## Vps8 (VPS8 subunit of CORVET complex) in Rattus norvegicus

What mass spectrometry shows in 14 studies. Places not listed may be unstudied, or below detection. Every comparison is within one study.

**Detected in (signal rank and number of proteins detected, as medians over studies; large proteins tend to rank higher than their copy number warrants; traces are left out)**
hippocampus; rank 2200 of 8500 (2 studies, 1600 to 2800)
INS-1E cells; rank 2600 of 10000 (1 study)
frontal cortex; rank 2100 of 5800 (2 studies, 1200 to 3000)
spinal cord; rank 2300 of 6900 (2 studies, 1500 to 3200)
neurointermediate lobe of pituitary; rank 2800 of 7400 (2 studies, 2400 to 3100)
NR8383 cells; rank 3000 of 6000 (1 study)
medial prefrontal cortex; rank 2700 of 4500 (1 study)
kidney; rank 4200 of 7600 (2 studies, 3900 to 4500)
heart; rank 4700 of 6700 (1 study)

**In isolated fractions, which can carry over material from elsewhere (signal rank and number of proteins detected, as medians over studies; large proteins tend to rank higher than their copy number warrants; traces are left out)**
frontal cortex, synaptosomes; rank 1200 of 6700 (1 study)
INS-1E cells, cytoplasm; rank 1900 of 6800 (1 study)
INS-1E cells, membranes; rank 2700 of 9300 (1 study)

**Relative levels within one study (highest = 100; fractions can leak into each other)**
fractions of INS-1E cells: cytoplasm 100, whole 64, membranes 55, nucleus 25

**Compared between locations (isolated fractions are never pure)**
Rattus norvegicus INS-1E cells; nucleus vs total lysate: 2.7× lower (n=3)